**Homo sapiens MMP8 (Neutrophil collagenase)**

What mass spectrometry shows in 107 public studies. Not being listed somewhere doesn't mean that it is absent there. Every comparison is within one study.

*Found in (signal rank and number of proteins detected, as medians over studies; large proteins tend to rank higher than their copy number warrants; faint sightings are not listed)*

- blood neutrophils [#94 of 3500 (10 studies, middle half 78 to 180)]
- white blood cells [#78 of 2100 (2 studies, 46 to 110)]
- neutrophils [#110 of 3100 (4 studies, 74 to 190)]
- low-density neutrophils [#160 of 3200 (1 study)]
- leukocytes [#120 of 880 (1 study)]
- gingival crevicular fluid [#140 of 880 (1 study)]
- uterine fluid [#230 of 2400 (1 study)]
- cerebral thrombus [#120 of 530 (1 study)]
- cerebrospinal fluid (Homo sapiens with Streptococcus pneumoniae) [#65 of 160 (1 study)]
- wound fluid [#150 of 750 (1 study)]
- gingival crevicular fluid (Homo sapiens with microbial community) [#290 of 2500 (1 study)]
- pelvis [#440 of 5400 (1 study)]
- feces (microbial community with Homo sapiens) [#240 of 1600 (1 study)]
- vertebral bone marrow [#170 of 760 (1 study)]
- skull [#420 of 4200 (2 studies, 280 to 560)]
- vertebra [#490 of 5700 (1 study)]
- drain fluid [#260 of 1500 (1 study)]
- surgical drain fluid [#290 of 1700 (1 study)]
- sputum [#260 of 1400 (4 studies, 110 to 1200)]
- vertebra bone marrow [#570 of 5400 (1 study)]
- pelvis bone marrow [#620 of 5500 (1 study)]
- saliva [#290 of 810 (8 studies, middle half 250 to 430)]
- thrombus [#440 of 1800 (2 studies, 290 to 600)]
- bile [#500 of 2000 (2 studies, 330 to 670)]
- nasal secretions [#430 of 1400 (1 study)]
- synovial fluid [#290 of 490 (1 study)]
- vagina (microbial community with Homo sapiens) [#320 of 520 (1 study)]
- skull bone marrow [#1100 of 4300 (1 study)]
- bronchoalveolar lavage fluid [#990 of 3300 (2 studies, 240 to 1700)]
- bronchoalveolar lavage fluid (Homo sapiens with Severe acute respiratory syndrome coronavirus 2) [#500 of 720 (1 study)]
- saliva (microbial community with Homo sapiens) [#650 of 1100 (1 study)]
- mural thrombus [#1000 of 1700 (1 study)]
- urine [#1200 of 2300 (1 study)]
- peripheral blood AML blasts [#2000 of 5500 (1 study)]
- urinary bladder [#1800 of 4600 (1 study)]
- dental plaque (microbial community with Homo sapiens) [#1400 of 2500 (1 study)]
- occipital artery [#1900 of 4200 (1 study)]
- bone marrow plasma cells [#1900 of 4400 (2 studies, 1800 to 2000)]
- head and neck squamous cell carcinoma tumor [#2900 of 9200 (1 study)]
- skin [#1800 of 3400 (3 studies, 310 to 2400)]
- spleen [#1900 of 3200 (1 study)]
- liver metastasis [#2900 of 7000 (1 study)]
- metastatic pancreatic ductal adenocarcinoma tumor [#3000 of 7000 (1 study)]
- peripheral blood leukemia cells [#2700 of 5600 (2 studies, 2100 to 3200)]
- tear fluid [#2000 of 3100 (3 studies, 1400 to 2200)]
- T cells [#2300 of 4000 (1 study)]
- lung [#3100 of 5800 (5 studies, 570 to 4100)]
- peripheral blood mononuclear cells [#3500 of 5900 (3 studies, 1400 to 3700)]
- liver [#3200 of 4800 (3 studies, 2300 to 3300)]
- mobilized peripheral blood CD34+ cells [#4300 of 8300 (1 study)]
- melanoma [#4100 of 7300 (1 study)]
- pancreatic tumor [#4400 of 8200 (2 studies, 3400 to 5500)]
- pancreatic stroma [#3600 of 5300 (1 study)]
- colorectal tumor [#4100 of 6100 (3 studies, 2300 to 6000)]

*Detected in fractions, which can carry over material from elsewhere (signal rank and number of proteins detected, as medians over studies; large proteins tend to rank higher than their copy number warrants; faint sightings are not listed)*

- neutrophils, neutrophil extracellular traps [#19 of 640 (1 study)]
- adipocytes, culture medium [#160 of 1600 (1 study)]
- wound fluid, peptide fraction (<30 kDa filtrate) [#170 of 840 (1 study)]
- neutrophils, cytosol [#320 of 1500 (1 study)]
- bronchoalveolar lavage fluid, depleted of abundant proteins [#400 of 1700 (1 study)]

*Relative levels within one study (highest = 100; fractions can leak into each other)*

- Kupffer cells 100

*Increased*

- 7 days storage vs immediate processing, citrate tube — large extracellular vesicles isolated from blood plasma of healthy adults — 160-fold (n=3)
- COVID-19 patients vs healthy controls — high-abundance-protein-depleted serum from adult humans — 1.5-fold (n=7)
- subarachnoid hemorrhage vs control — cerebrospinal fluid from human patients — 3.1-fold (n=4)
- colorectal cancer vs adenoma — colorectal carcinoma tissue vs colorectal adenoma tissue — 2.5-fold (n=30)
- Crohn's disease vs healthy control — intestinal biopsies (ileum or colon) from newly diagnosed, treatment-naive patients and healthy controls — 3.6-fold (n=67)
- periodontitis vs periodontally healthy — whole saliva of adults aged 55-64 years — 2.1-fold (n=15)
- 2 days after wounding vs 1 day after wounding — full-thickness skin biopsies from leg wounds of healthy older adults — 4.3-fold (n=14)
- 7 days after wounding vs 1 day after wounding — full-thickness skin biopsies from leg wounds of healthy older adults — 2.3-fold (n=14)
- periprosthetic joint infection vs non-infectious arthroplasty failure — sonicate fluid from arthroplasty components removed at revision surgery from people — 18-fold (n=24)
- postoperative leakage vs no leakage, day 3 after surgery — postoperative abdominal drain fluid from patients after pancreatic surgery — 2.7-fold (n=14)
- reconditioning with whole blood vs decellularized — tissue-engineered human veins — 1.9-fold (n=15)

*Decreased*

- adrenocortical tumour vs normal adrenal tissue — adrenal gland tissue from children — 2.1-fold (n=32)
- chronic granulomatous disease vs healthy — purified blood neutrophil granulocytes from humans — 1.7-fold (n=5)
- lung adenocarcinoma vs matched adjacent normal lung — surgically resected lung tissue from lung adenocarcinoma patients — 6.3-fold (n=22)
- IFNγ (250 U/ml, 48 h) vs untreated — human MD55A3 melanoma cells — quantified only in Untreated (n=2)
- PAR2 agonist AC 264613 (100 µM, 3 h) vs untreated — neutrophil extracellular traps released by human blood neutrophils — 2.2-fold (n=3)
- 10 µM TBBPA vs DMSO (8 days) — in vitro differentiated human SGBS adipocytes — quantified only in DMSO 8 days (n=4)
- 10 µM TCBPA vs DMSO (8 days) — in vitro differentiated human SGBS adipocytes — quantified only in DMSO 8 days (n=4)
- 10 µM TCBPS vs DMSO (8 days) — in vitro differentiated human SGBS adipocytes — quantified only in DMSO 8 days (n=4)
- skin incision vs contralateral non-incised skin — skin biopsies of human volunteers — 2.4-fold (n=21)
- primary ciliary dyskinesia vs cystic fibrosis before therapy — sputum of adults and adolescents — 1.9-fold (n=29)

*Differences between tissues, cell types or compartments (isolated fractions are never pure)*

- immune-enriched vs tumor-enriched cellular neighborhood — archival FFPE triple-negative breast cancer tissue, laser-microdissected cellular neighborhoods — quantified only in immune-enriched (n=4)
- low-density vs normal-density neutrophils, both from G-CSF-treated donors — Homo sapiens — 3.8-fold lower (n=6)
- islets vs exocrine tissue, non-pregnant — Homo sapiens — 3-fold lower (n=6)